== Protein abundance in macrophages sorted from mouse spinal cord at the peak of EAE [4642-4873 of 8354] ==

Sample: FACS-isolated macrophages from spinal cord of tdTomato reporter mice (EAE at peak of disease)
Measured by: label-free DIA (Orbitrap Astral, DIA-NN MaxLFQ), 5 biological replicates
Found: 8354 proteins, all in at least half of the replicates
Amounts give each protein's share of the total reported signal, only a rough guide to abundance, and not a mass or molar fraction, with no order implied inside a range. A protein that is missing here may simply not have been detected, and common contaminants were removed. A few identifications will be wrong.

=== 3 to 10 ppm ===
{"gene": "Abt1", "protein name": "Activator of basal transcription 1"}
{"gene": "Abtb2", "protein name": "Ankyrin repeat and BTB/POZ domain-containing protein 2"}
{"gene": "Accs", "protein name": "1-aminocyclopropane-1-carboxylate synthase-like protein 1"}
{"gene": "Adam9", "protein name": "Disintegrin and metalloproteinase domain-containing protein 9"}
{"gene": "Adck1", "protein name": "AarF domain-containing protein kinase 1"}
{"gene": "Aff4", "protein name": "AF4/FMR2 family member 4"}
{"gene": "Afg1l", "protein name": "AFG1-like ATPase"}
{"gene": "Akap8l", "protein name": "A-kinase anchor protein 8-like"}
{"gene": "Aldh1a1", "protein name": "Aldehyde dehydrogenase 1A1"}
{"gene": "Alg11", "protein name": "GDP-Man:Man(3)GlcNAc(2)-PP-Dol alpha-1,2-mannosyltransferase"}
{"gene": "Alg6", "protein name": "Dolichyl pyrophosphate Man9GlcNAc2 alpha-1,3-glucosyltransferase"}
{"gene": "Ammecr1l", "protein name": "AMMECR1-like protein"}
{"gene": "Ap1s3", "protein name": "AP-1 complex subunit sigma-3"}
{"gene": "Aph1a", "protein name": "Gamma-secretase subunit APH-1A"}
{"gene": "Arfrp1", "protein name": "ADP-ribosylation factor-related protein 1"}
{"gene": "Arl14ep", "protein name": "ARL14 effector protein"}
{"gene": "Arl5c", "protein name": "ADP-ribosylation factor-like protein 5C"}
{"gene": "Arrdc1", "protein name": "Arrestin domain-containing protein 1"}
{"gene": "Ascc2", "protein name": "Activating signal cointegrator 1 complex subunit 2"}
{"gene": "Atf7ip", "protein name": "Activating transcription factor 7-interacting protein 1"}
{"gene": "Atm", "protein name": "Serine-protein kinase ATM"}
{"gene": "B4galt7", "protein name": "Beta-1,4-galactosyltransferase 7"}
{"gene": "Bach1", "protein name": "Transcription regulator protein BACH1"}
{"gene": "Bcl2l14", "protein name": "Apoptosis facilitator Bcl-2-like protein 14"}
{"gene": "Bloc1s4", "protein name": "Biogenesis of lysosome-related organelles complex 1 subunit 4"}
{"gene": "Bltp1", "protein name": "Bridge-like lipid transfer protein family member 1"}
{"gene": "C2cd2l", "protein name": "Phospholipid transfer protein C2CD2L"}
{"gene": "Cant1", "protein name": "Soluble calcium-activated nucleotidase 1"}
{"gene": "Carnmt1", "protein name": "Carnosine N-methyltransferase"}
{"gene": "Casc3", "protein name": "Protein CASC3"}
{"gene": "Cask", "protein name": "Peripheral plasma membrane protein CASK"}
{"gene": "Casp2", "protein name": "Caspase-2"}
{"gene": "Cc2d1a", "protein name": "Coiled-coil and C2 domain-containing protein 1A"}
{"gene": "Cd14", "protein name": "Monocyte differentiation antigen CD14"}
{"gene": "Cd244", "protein name": "Natural killer cell receptor 2B4"}
{"gene": "Cdk7", "protein name": "Cyclin-dependent kinase 7"}
{"gene": "Cdyl", "protein name": "Chromodomain Y-like protein"}
{"gene": "Cep120", "protein name": "Centrosomal protein of 120 kDa"}
{"gene": "Cep250", "protein name": "Centrosome-associated protein CEP250"}
{"gene": "Ciao2b", "protein name": "Cytosolic iron-sulfur assembly component 2B"}
{"gene": "Clcn4", "protein name": "H(+)/Cl(-) exchange transporter 4"}
{"gene": "Coa7", "protein name": "Cytochrome c oxidase assembly factor 7"}
{"gene": "Col6a1", "protein name": "Collagen alpha-1(VI) chain"}
{"gene": "Commd6", "protein name": "COMM domain-containing protein 6"}
{"gene": "Commd9", "protein name": "COMM domain-containing protein 9"}
{"gene": "Copz2", "protein name": "Coatomer subunit zeta-2"}
{"gene": "Coq5", "protein name": "2-methoxy-6-polyprenyl-1,4-benzoquinol methylase, mitochondrial"}
{"gene": "Coq6", "protein name": "Ubiquinone biosynthesis monooxygenase COQ6, mitochondrial"}
{"gene": "Coq9", "protein name": "Ubiquinone biosynthesis protein COQ9, mitochondrial"}
{"gene": "Csf2rb2", "protein name": "Interleukin-3 receptor class 2 subunit beta"}
{"gene": "Ctu2", "protein name": "Cytoplasmic tRNA 2-thiolation protein 2"}
{"gene": "Cutc", "protein name": "Copper homeostasis protein cutC homolog"}
{"gene": "Dcun1d5", "protein name": "DCN1-like protein 5"}
{"gene": "Ddx49", "protein name": "Probable ATP-dependent RNA helicase DDX49"}
{"gene": "Ddx52", "protein name": "Probable ATP-dependent RNA helicase DDX52"}
{"gene": "Dennd6a", "protein name": "Protein DENND6A"}
{"gene": "Dnph1", "protein name": "5-hydroxymethyl-dUMP N-hydrolase"}
{"gene": "Dst", "protein name": "Dystonin"}
{"gene": "Dynlrb1", "protein name": "Dynein light chain roadblock-type 1"}
{"gene": "Ech1", "protein name": "Delta(3,5)-Delta(2,4)-dienoyl-CoA isomerase, mitochondrial"}
{"gene": "Edem1", "protein name": "ER degradation-enhancing alpha-mannosidase-like protein 1"}
{"gene": "Ehhadh", "protein name": "Peroxisomal bifunctional enzyme"}
{"gene": "Erc1", "protein name": "ELKS/Rab6-interacting/CAST family member 1"}
{"gene": "Ercc1", "protein name": "DNA excision repair protein ERCC-1"}
{"gene": "Esf1", "protein name": "ESF1 homolog"}
{"gene": "Espl1", "protein name": "Separin"}
{"gene": "F10", "protein name": "Coagulation factor X"}
{"gene": "Fam210a", "protein name": "Protein FAM210A"}
{"gene": "Fbxo3", "protein name": "F-box only protein 3"}
{"gene": "Fbxo7", "protein name": "F-box only protein 7"}
{"gene": "Fga", "protein name": "Fibrinogen alpha chain"}
{"gene": "Fxr2", "protein name": "RNA-binding protein FXR2"}
{"gene": "Gabpb2", "protein name": "GA-binding protein subunit beta-2"}
{"gene": "Gale", "protein name": "UDP-glucose 4-epimerase"}
{"gene": "Gamt", "protein name": "Guanidinoacetate N-methyltransferase"}
{"gene": "Gatad2a", "protein name": "Transcriptional repressor p66 alpha"}
{"gene": "Gbgt1", "protein name": "Globoside alpha-1,3-N-acetylgalactosaminyltransferase 1"}
{"gene": "Gfm2", "protein name": "Ribosome-releasing factor 2, mitochondrial"}
{"gene": "Glmn", "protein name": "Glomulin"}
{"gene": "Gpalpp1", "protein name": "GPALPP motifs-containing protein 1"}
{"gene": "Gpam", "protein name": "Glycerol-3-phosphate acyltransferase 1, mitochondrial"}
{"gene": "Gpcpd1", "protein name": "Glycerophosphocholine phosphodiesterase GPCPD1"}
{"gene": "Gpr171", "protein name": "G-protein coupled receptor 171"}
{"gene": "Grap2", "protein name": "GRB2-related adaptor protein 2"}
{"gene": "Gtpbp8", "protein name": "GTP-binding protein 8"}
{"gene": "Guf1", "protein name": "Translation factor Guf1, mitochondrial"}
{"gene": "Guk1", "protein name": "Guanylate kinase"}
{"gene": "Hepacam", "protein name": "Hepatic and glial cell adhesion molecule"}
{"gene": "Hps6", "protein name": "BLOC-2 complex member HPS6"}
{"gene": "Hspbap1", "protein name": "HSPB1-associated protein 1"}
{"gene": "Il4i1", "protein name": "L-amino-acid oxidase"}
{"gene": "Inpp5j", "protein name": "Phosphatidylinositol 4,5-bisphosphate 5-phosphatase A"}
{"gene": "Irag2", "protein name": "Inositol 1,4,5-triphosphate receptor associated 2"}
{"gene": "Isg20l2", "protein name": "Interferon-stimulated 20 kDa exonuclease-like 2"}
{"gene": "Jpt1", "protein name": "Jupiter microtubule associated homolog 1"}
{"gene": "Kat2a", "protein name": "Histone acetyltransferase KAT2A"}
{"gene": "Kdelr2", "protein name": "ER lumen protein-retaining receptor 2"}
{"gene": "Kdm1b", "protein name": "Lysine-specific histone demethylase 1B"}
{"gene": "Kin", "protein name": "DNA/RNA-binding protein KIN17"}
{"gene": "Klhl25", "protein name": "Kelch-like protein 25"}
{"gene": "Kpna2", "protein name": "Importin subunit alpha-1"}
{"gene": "Leng8", "protein name": "Leukocyte receptor cluster member 8 homolog"}
{"gene": "Lias", "protein name": "Lipoyl synthase, mitochondrial"}
{"gene": "Llgl1", "protein name": "Lethal(2) giant larvae protein homolog 1"}
{"gene": "Lrmda", "protein name": "Leucine-rich melanocyte differentiation-associated protein"}
{"gene": "Lsm7", "protein name": "U6 snRNA-associated Sm-like protein LSm7"}
{"gene": "Ltb4r", "protein name": "Leukotriene B4 receptor 1"}
{"gene": "Mapk7", "protein name": "Mitogen-activated protein kinase 7"}
{"gene": "Maz", "protein name": "Myc-associated zinc finger protein"}
{"gene": "Mbtps2", "protein name": "Membrane-bound transcription factor site-2 protease"}
{"gene": "Med20", "protein name": "Mediator of RNA polymerase II transcription subunit 20"}
{"gene": "Mettl16", "protein name": "RNA N(6)-adenosine-methyltransferase METTL16"}
{"gene": "Mgat4a", "protein name": "Alpha-1,3-mannosyl-glycoprotein 4-beta-N-acetylglucosaminyltransferase A"}
{"gene": "Mlst8", "protein name": "Target of rapamycin complex subunit LST8"}
{"gene": "Mlycd", "protein name": "Malonyl-CoA decarboxylase, mitochondrial"}
{"gene": "Mon1a", "protein name": "Vacuolar fusion protein MON1 homolog A"}
{"gene": "Mrpl1", "protein name": "Large ribosomal subunit protein uL1m"}
{"gene": "Mrpl12", "protein name": "Large ribosomal subunit protein bL12m"}
{"gene": "Mrpl38", "protein name": "Large ribosomal subunit protein mL38"}
{"gene": "Mrps25", "protein name": "Small ribosomal subunit protein mS25"}
{"gene": "Mtmr1", "protein name": "Phosphatidylinositol-3-phosphate phosphatase MTMR1"}
{"gene": "Naa30", "protein name": "N-alpha-acetyltransferase 30"}
{"gene": "Naa40", "protein name": "N-alpha-acetyltransferase 40"}
{"gene": "Ncapd3", "protein name": "Condensin-2 complex subunit D3"}
{"gene": "Ndrg2", "protein name": "Protein NDRG2"}
{"gene": "Nefh", "protein name": "Neurofilament heavy polypeptide"}
{"gene": "Ngly1", "protein name": "Peptide-N(4)-(N-acetyl-beta-glucosaminyl)asparagine amidase"}
{"gene": "Nsmaf", "protein name": "Protein FAN"}
{"gene": "Nsrp1", "protein name": "Nuclear speckle splicing regulatory protein 1"}
{"gene": "Nt5c3b", "protein name": "7-methylguanosine phosphate-specific 5'-nucleotidase"}
{"gene": "Nuak2", "protein name": "NUAK family SNF1-like kinase 2"}
{"gene": "Nup35", "protein name": "Nucleoporin NUP35"}
{"gene": "Nxt1", "protein name": "NTF2-related export protein 1"}
{"gene": "Ovca2", "protein name": "Esterase OVCA2"}
{"gene": "P3h1", "protein name": "Prolyl 3-hydroxylase 1"}
{"gene": "Pacc1", "protein name": "Proton-activated chloride channel"}
{"gene": "Paip2", "protein name": "Polyadenylate-binding protein-interacting protein 2"}
{"gene": "Pank4", "protein name": "4'-phosphopantetheine phosphatase"}
{"gene": "Patz1", "protein name": "POZ (BTB) and AT hook-containing zinc finger 1"}
{"gene": "Pex5", "protein name": "Peroxisomal targeting signal 1 receptor"}
{"gene": "Pfdn1", "protein name": "Prefoldin subunit 1"}
{"gene": "Phaf1", "protein name": "Phagosome assembly factor 1"}
{"gene": "Phf11a", "protein name": "PHD finger protein 11A"}
{"gene": "Phf2", "protein name": "Lysine-specific demethylase PHF2"}
{"gene": "Pi4kb", "protein name": "Phosphatidylinositol 4-kinase beta"}
{"gene": "Pias1", "protein name": "E3 SUMO-protein ligase PIAS1"}
{"gene": "Pid1", "protein name": "PTB-containing, cubilin and LRP1-interacting protein"}
{"gene": "Pik3cb", "protein name": "Phosphatidylinositol 4,5-bisphosphate 3-kinase catalytic subunit beta isoform"}
{"gene": "Pip5k1a", "protein name": "Phosphatidylinositol 4-phosphate 5-kinase type-1 alpha"}
{"gene": "Pitpnc1", "protein name": "Cytoplasmic phosphatidylinositol transfer protein 1"}
{"gene": "Plcl1", "protein name": "Inactive phospholipase C-like protein 1"}
{"gene": "Pnisr", "protein name": "Arginine/serine-rich protein PNISR"}
{"gene": "Pnpla7", "protein name": "Patatin-like phospholipase domain-containing protein 7"}
{"gene": "Poglut2", "protein name": "Protein O-glucosyltransferase 2"}
{"gene": "Pogz", "protein name": "Pogo transposable element with ZNF domain"}
{"gene": "Pole3", "protein name": "DNA polymerase epsilon subunit 3"}
{"gene": "Polr3b", "protein name": "DNA-directed RNA polymerase III subunit RPC2"}
{"gene": "Ppcs", "protein name": "Phosphopantothenate--cysteine ligase"}
{"gene": "Ppp1r12c", "protein name": "Protein phosphatase 1 regulatory subunit 12C"}
{"gene": "Prkd2", "protein name": "Serine/threonine-protein kinase D2"}
{"gene": "Prkd3", "protein name": "Serine/threonine-protein kinase D3"}
{"gene": "Prkrip1", "protein name": "PRKR-interacting protein 1"}
{"gene": "Psen2", "protein name": "Presenilin-2"}
{"gene": "Ptgs2", "protein name": "Prostaglandin G/H synthase 2"}
{"gene": "Q6PIU9", "protein name": "Uncharacterized protein FLJ45252 homolog"}
{"gene": "Rad1", "protein name": "Cell cycle checkpoint protein RAD1"}
{"gene": "Rad23a", "protein name": "UV excision repair protein RAD23 homolog A"}
{"gene": "Rb1cc1", "protein name": "RB1-inducible coiled-coil protein 1"}
{"gene": "Rbm12", "protein name": "RNA-binding protein 12"}
{"gene": "Rbms1", "protein name": "RNA-binding motif, single-stranded-interacting protein 1"}
{"gene": "Rbmx2", "protein name": "RNA-binding motif protein, X-linked 2"}
{"gene": "Reep4", "protein name": "Receptor expression-enhancing protein 4"}
{"gene": "Rgs14", "protein name": "Regulator of G-protein signaling 14"}
{"gene": "Ring1", "protein name": "E3 ubiquitin-protein ligase RING1"}
{"gene": "Rnf130", "protein name": "E3 ubiquitin-protein ligase RNF130"}
{"gene": "Rpap1", "protein name": "RNA polymerase II-associated protein 1"}
{"gene": "Rpp38", "protein name": "Ribonuclease P protein subunit p38"}
{"gene": "Rrad", "protein name": "GTP-binding protein RAD"}
{"gene": "Rsbn1", "protein name": "Lysine-specific demethylase 9"}
{"gene": "Scrn2", "protein name": "Secernin-2"}
{"gene": "Septin1", "protein name": "Septin-1"}
{"gene": "Setd7", "protein name": "Histone-lysine N-methyltransferase SETD7"}
{"gene": "Sfswap", "protein name": "Splicing factor, suppressor of white-apricot homolog"}
{"gene": "Sil1", "protein name": "Nucleotide exchange factor SIL1"}
{"gene": "Sin3b", "protein name": "Paired amphipathic helix protein Sin3b"}
{"gene": "Sla", "protein name": "Src-like-adapter"}
{"gene": "Slc12a7", "protein name": "Solute carrier family 12 member 7"}
{"gene": "Slc25a25", "protein name": "Mitochondrial adenyl nucleotide antiporter SLC25A25"}
{"gene": "Slc30a5", "protein name": "Proton-coupled zinc antiporter SLC30A5"}
{"gene": "Slc30a9", "protein name": "Proton-coupled zinc antiporter SLC30A9, mitochondrial"}
{"gene": "Slc39a11", "protein name": "Zinc transporter ZIP11"}
{"gene": "Snta1", "protein name": "Alpha-1-syntrophin"}
{"gene": "Snx30", "protein name": "Sorting nexin-30"}
{"gene": "Specc1l", "protein name": "Cytospin-A"}
{"gene": "Stam", "protein name": "Signal transducing adapter molecule 1"}
{"gene": "Stard3", "protein name": "StAR-related lipid transfer protein 3"}
{"gene": "Tasor", "protein name": "Protein TASOR"}
{"gene": "Tbc1d7", "protein name": "TBC1 domain family member 7"}
{"gene": "Tbpl1", "protein name": "TATA box-binding protein-like 1"}
{"gene": "Tgs1", "protein name": "Trimethylguanosine synthase"}
{"gene": "Tiam1", "protein name": "Rho guanine nucleotide exchange factor TIAM1"}
{"gene": "Tigd2", "protein name": "Tigger transposable element-derived protein 2"}
{"gene": "Timm21", "protein name": "Mitochondrial import inner membrane translocase subunit Tim21"}
{"gene": "Tmem245", "protein name": "Transmembrane protein 245"}
{"gene": "Tmem51", "protein name": "Transmembrane protein 51"}
{"gene": "Tnfrsf1b", "protein name": "Tumor necrosis factor receptor superfamily member 1B"}
{"gene": "Tnr", "protein name": "Tenascin-R"}
{"gene": "Tpst2", "protein name": "Protein-tyrosine sulfotransferase 2"}
{"gene": "Traf3ip3", "protein name": "TRAF3-interacting JNK-activating modulator"}
{"gene": "Trappc14", "protein name": "Trafficking protein particle complex subunit 14"}
{"gene": "Trim32", "protein name": "E3 ubiquitin-protein ligase TRIM32"}
{"gene": "Trim41", "protein name": "E3 ubiquitin-protein ligase TRIM41"}
{"gene": "Trio", "protein name": "Triple functional domain protein"}
{"gene": "Tsc2", "protein name": "Tuberin"}
{"gene": "Tubgcp2", "protein name": "Gamma-tubulin complex component 2"}
{"gene": "Txnl4a", "protein name": "Thioredoxin-like protein 4A"}
{"gene": "Ube2g1", "protein name": "Ubiquitin-conjugating enzyme E2 G1"}
{"gene": "Ubr3", "protein name": "E3 ubiquitin-protein ligase UBR3"}
{"gene": "Ubxn7", "protein name": "UBX domain-containing protein 7"}
{"gene": "Usb1", "protein name": "U6 snRNA phosphodiesterase 1"}
{"gene": "Utp23", "protein name": "rRNA-processing protein UTP23 homolog"}
{"gene": "Vcam1", "protein name": "Vascular cell adhesion protein 1"}
{"gene": "Vps13b", "protein name": "Intermembrane lipid transfer protein VPS13B"}
{"gene": "Vwa8", "protein name": "von Willebrand factor A domain-containing protein 8"}
{"gene": "Wtap", "protein name": "Pre-mRNA-splicing regulator WTAP"}
{"gene": "Xpc", "protein name": "DNA repair protein complementing XP-C cells homolog"}
{"gene": "Xpnpep3", "protein name": "Xaa-Pro aminopeptidase 3"}
{"gene": "Zc3h14", "protein name": "Zinc finger CCCH domain-containing protein 14"}
{"gene": "Zdhhc21", "protein name": "Palmitoyltransferase ZDHHC21"}
{"gene": "Zhx1", "protein name": "Zinc fingers and homeoboxes protein 1"}
{"gene": "Zmat2", "protein name": "Zinc finger matrin-type protein 2"}
{"gene": "Znf143", "protein name": "Zinc finger protein 143"}